# Homo sapiens Ribitol 5-phosphate transferase FKRP (FKRP) [Q9H9S5]

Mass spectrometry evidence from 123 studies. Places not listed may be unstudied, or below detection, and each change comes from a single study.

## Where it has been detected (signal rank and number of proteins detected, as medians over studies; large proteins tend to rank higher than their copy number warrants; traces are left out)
- lens capsule: rank 230 of 680 (2 studies, 220 to 240)
- IMR-90 cells: rank 2100 of 7500 (1 study)
- BLM cells: rank 2600 of 7700 (1 study)
- iPSC-derived cardioids: rank 2100 of 4600 (1 study)
- Flp-In T-REx 293 cells: rank 3600 of 8300 (1 study)
- hepatic stellate cells: rank 3300 of 6400 (1 study)
- proximal tubular epithelial cells: rank 3400 of 6400 (1 study)
- cholangiocytes: rank 3800 of 7500 (1 study)
- CD4+ T cells: rank 3900 of 7700 (1 study)
- iPSC-derived dopaminergic neurons: rank 4300 of 8800 (1 study)
- HT-1080 cells: rank 4300 of 8500 (2 studies, 3800 to 4800)
- mesenchymal stem cells: rank 3800 of 6800 (1 study)
- SK-MEL-147 cells: rank 4200 of 8000 (1 study)
- A431 cells: rank 4200 of 7900 (1 study)
- dermal fibroblasts: rank 3700 of 6100 (2 studies, 3600 to 3800)
- NCI-H2030 cells: rank 4200 of 7900 (1 study)
- fibroblasts: rank 4100 of 7500 (2 studies, 3900 to 4300)
- T-REx-293 cells: rank 4500 of 8900 (1 study)
- MAST109 cells: rank 4500 of 8700 (1 study)
- granulosa cells: rank 3700 of 5700 (1 study)
- iPSC-derived neurons: rank 4400 of 8100 (3 studies, 4300 to 5500)
- induced neurons: rank 4600 of 8700 (2 studies, 3600 to 5600)
- HEK293 cells: rank 4500 of 8100 (11 studies, middle half 3700 to 5200)
- MIA PaCa-2 cells: rank 4600 of 8600 (1 study)
- N/TERT-1 keratinocytes: rank 4200 of 6900 (1 study)
- HAP1 cells: rank 4200 of 7100 (1 study)
- pancreatic neuroendocrine neoplasm: rank 4200 of 7000 (1 study)
- D283 Med cells: rank 4900 of 9600 (1 study)
- placenta barrier model: rank 4300 of 7000 (1 study)
- anterior lens capsule: rank 3800 of 5500 (1 study)
- A549 cells: rank 4400 of 7300 (7 studies, 3700 to 5700)
- fibroblasts (Homo sapiens with Murine respirovirus): rank 4400 of 7300 (1 study)
- SH-SY5Y cells: rank 4700 of 8600 (6 studies, 3100 to 6500)
- LPS141 cells: rank 4200 of 6600 (1 study)
- induced pluripotent stem cells: rank 4500 of 7900 (4 studies, 4100 to 5600)
- K562 cells: rank 4600 of 7700 (3 studies, 4000 to 5100)
- Mast97 cells: rank 5000 of 8700 (1 study)
- A549 cells (Homo sapiens with Simian adenovirus Y25 with Severe acute respiratory syndrome coronavirus 2): rank 4300 of 6400 (1 study)
- Huh7 cells: rank 5100 of 8700 (4 studies, 4600 to 6300)
- MCF7 cells: rank 4800 of 7800 (1 study)
- SK-MEL-2 cells: rank 4500 of 6600 (1 study)
- Calu-3 cells: rank 4800 of 7400 (2 studies, 4300 to 5200)
- MDA-MB-231 cells: rank 4800 of 7300 (5 studies, 3900 to 6500)
- KCNR cells: rank 5300 of 8700 (1 study)
- liver sinusoidal endothelial cells: rank 4700 of 6800 (1 study)
- NCI-H1975 cells: rank 5000 of 7900 (1 study)
- embryoid bodies: rank 4800 of 7200 (1 study)
- HT-29 cells: rank 5300 of 8600 (2 studies, 5000 to 5600)
- HEK293T cells: rank 4900 of 7300 (8 studies, middle half 4600 to 5600)
- Calu-3 cells (Homo sapiens with Severe acute respiratory syndrome coronavirus 2): rank 5000 of 7500 (2 studies, 4700 to 5200)
- A549 cells (Homo sapiens with Influenza A virus): rank 5400 of 8600 (1 study)
- iPSC-derived cardiomyocytes: rank 6100 of 11000 (1 study)
- valve interstitial cells: rank 5100 of 7600 (1 study)
- TT cells: rank 5300 of 8100 (1 study)
- Huh7 cells (Homo sapiens with Severe acute respiratory syndrome coronavirus 2): rank 5200 of 7600 (1 study)
- 293T cells: rank 5200 of 7600 (1 study)
- SK-MEL-28 cells: rank 6300 of 11000 (1 study)
- neural stem cells: rank 5500 of 8400 (2 studies, 4200 to 6900)
- 293T cells (Homo sapiens with Severe acute respiratory syndrome coronavirus 2): rank 5300 of 7600 (1 study)
- HepG2 cells: rank 5600 of 8500 (3 studies, 5500 to 6000)
- ARPE-19 cells: rank 5600 of 8300 (1 study)
- SU.86.86 cells: rank 5500 of 7900 (1 study)
- HCT116 cells: rank 5900 of 9000 (2 studies, 4500 to 7300)
- blood outgrowth endothelial cells: rank 5700 of 8300 (1 study)
- U2OS cells: rank 5600 of 8000 (1 study)
- HEK293 Flp-In cells: rank 5700 of 8400 (1 study)
- cultured cancer cells: rank 5800 of 8300 (1 study)
- embryonic stem cells: rank 6200 of 9000 (1 study)
- Merkel cell carcinoma xenograft tumor (Homo sapiens with Mus musculus): rank 7300 of 11000 (1 study)

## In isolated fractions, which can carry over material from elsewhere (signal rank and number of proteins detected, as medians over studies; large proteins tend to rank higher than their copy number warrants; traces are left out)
- HEK293T cells, SEC61b-positive ER membrane vesicles: rank 370 of 1700 (1 study)
- HEK293T cells, REEP5-positive ER membrane vesicles: rank 790 of 3700 (1 study)
- A549 cells, early endosomes (Homo sapiens with Influenza A virus): rank 1500 of 7400 (1 study)
- engineered vascular tissue, ECM-enriched extract (guanidine): rank 1600 of 7800 (1 study)
- engineered vascular tissue, soluble extract: rank 1800 of 8100 (1 study)
- HEK293T cells, microsomes: rank 1800 of 6400 (1 study)

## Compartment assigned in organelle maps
- Golgi apparatus: U2OS cells, iNeurons
- golgi apparatus: Flp-In 293 cells, HEK293 cells, SGBS adipocytes
- Golgi apparatus, including endosome and lysosome: MCF7 cells, NCI-H322 cells, U251 cells

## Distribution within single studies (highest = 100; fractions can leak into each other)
- central nervous system cancer cell lines 100, liver cancer cell lines 78, ovary cancer cell lines 72, soft tissue cancer cell lines 71, down to pleura cancer cell lines 33
- HCC38 cells 100, BT-20 cells 66, HCC1143 cells 66, CAL-51 cells 42, down to T47D cells 30
- LPS141 cells 100, BLM cells 95, SK-MEL-2 cells 55, A431 cells 40, down to Jurkat cells 16
- fractions of HEK293T cells: REEP5-positive ER membrane vesicles 100, microsomes 45, whole 18
- fractions of HEK293T cells: SEC61b-positive ER membrane vesicles 100, microsomes 62, whole 30
- fractions of MDA-MB-231 cells: motile vesicles 100, large extracellular vesicles 81, small extracellular vesicles 47, blebbisomes 36

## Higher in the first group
- osteogenic induction for 14 days vs growth medium (day 0), mock control cells — human ASC/TERT1 adipose-derived mesenchymal stem cells carrying an empty vector — 3.4× (n=3)
- development group (neonates and infants) vs children and adults — brain microvessels isolated from post-mortem human cortex — 9.8× (n=10)
- FBL knockdown vs scrambled control, 96 h — cultured human cells — 1.5× (n=3)
- STM METTL3 inhibitor vs DMSO — cultured human cells — 1.3× (n=4)
- HBO1 overexpression vs empty vector — human HEK293T cells — quantified only in HBO1 overexpression (n=3)
- HCMV infection (48 h) vs mock, in wild-type cells — human HFF-1 foreskin fibroblasts — 1.6× (n=4)
- RSL3 vs vehicle (DMSO) — human HT-1080 fibrosarcoma cells — 1.4× (n=3)
- day 2 vs day 0 of neuronal differentiation — H9 human embryonic stem cells differentiating into induced neurons by NGN2 induction — 1.3× (n=2)
- ATG12 knockout vs wild type — human H9 embryonic stem cell-derived induced neurons at day 20 of differentiation — 1.5× (n=4)
- day 7 of differentiation vs day 0 iPSCs — human Ff-I01 iPSCs differentiated into hepatocyte-like cells in 2D culture — 2.2× (n=3)
- day 9 of differentiation vs day 0 iPSCs — human Ff-I01 iPSCs differentiated into hepatocyte-like cells in 2D culture — 2.3× (n=3)
- day 11 of differentiation vs day 0 iPSCs — human Ff-I01 iPSCs differentiated into hepatocyte-like cells in 2D culture — 1.8× (n=3)
- day 13 of differentiation vs day 0 iPSCs — human Ff-I01 iPSCs differentiated into hepatocyte-like cells in 2D culture — 2× (n=3); this study has 2 more such comparisons
- compound T (48 h) vs DMSO — human LNCaP cells — 1.9× (n=3)
- palbociclib (7 days) vs DMSO, in serum-containing medium — human MDA-MB-231 breast cancer cells — 1.4× (n=2)
- 500 nM brequinar (7 days) vs DMSO — human PaTu-8902 pancreatic cancer cells — 1.4× (n=3)
- 10 µM TCBPA vs DMSO (8 days) — in vitro differentiated human SGBS adipocytes — 1.7× (n=4)
- DOT1L inhibitor plus EZH2 inhibitor vs DMSO — human SU-DHL-6 diffuse large B cell lymphoma cells — 1.6× (n=4)
- 2% DMSO vs N2B27 medium without DMSO — human naive pluripotent stem cells differentiated in 2D culture toward trophectoderm — 1.7×
- temozolomide for 3 days vs untreated — human U251 glioblastoma cells under continuous temozolomide treatment — 1.6× (n=5)
- temozolomide for 6 days vs untreated — human U251 glioblastoma cells under continuous temozolomide treatment — 1.7× (n=5)
- temozolomide for 10 days vs untreated — human U251 glioblastoma cells under continuous temozolomide treatment — 1.9× (n=5)

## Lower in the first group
- vemurafenib (24 h) vs untreated — human A375 melanoma cells — quantified only in untreated (n=3)
- GTPBP8 knockout vs wild type — mitochondria isolated from human HEK293 cells — 2× (n=3)
- cycloheximide (100 µg/ml, 24 h) vs DMSO — human HEK293 cells — 1.4× (n=3)
- HCMV infection (72 h) vs mock, in ZAP knockout cells — human HFF-1 foreskin fibroblasts — 2.5× (n=4)
- day 21 of neuronal differentiation vs undifferentiated iPSCs — human KOLF2.1J iPSCs differentiated into neurons in culture — 1.5× (n=5)
- day 28 of neuronal differentiation vs undifferentiated iPSCs — human KOLF2.1J iPSCs differentiated into neurons in culture — 1.8× (n=5)
- compound T (48 h) vs DMSO — human PC3 cells — 1.7× (n=3)

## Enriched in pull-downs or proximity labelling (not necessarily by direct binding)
- nanoparticle set B enrichment vs no nanoparticles — human cerebrospinal fluid peptides in the flow-through of mixed-mode anion exchange glycopeptide enrichment — 3.9× (n=2)
- TMEM192-3xHA vs TMEM192-2xFLAG IP, in parental cells — lysosome immunoprecipitations from human 293T cells expressing tagged TMEM192 — quantified only in PAR HA LysoIP (n=4)
- alk-16 labelling vs DMSO, both hydroxylamine eluted — click chemistry streptavidin pull-downs (hydroxylamine eluted) from human HEK293T cells — quantified only in alk-16 (n=3)

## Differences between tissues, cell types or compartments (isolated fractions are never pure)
- late vs early endosomes, infected without amphotericin B — Homo sapiens A549 cells — 3.9× lower (n=3)
- nuclear vs cytoplasmic fraction, mock-infected — Homo sapiens foreskin fibroblasts — 5.1× higher (n=3)
- microsomes vs cell lysate — human HEK293T cells expressing cleavable epitope-tagged REEP5 — 2.2× higher (n=3)
- microsomes vs cell lysate — human HEK293T cells expressing cleavable epitope-tagged SEC61b — 1.9× higher (n=3)
- MoVes vs small EVs — extracellular vesicles from human MDA-MB-231 breast cancer cells — 2.2× higher (n=3)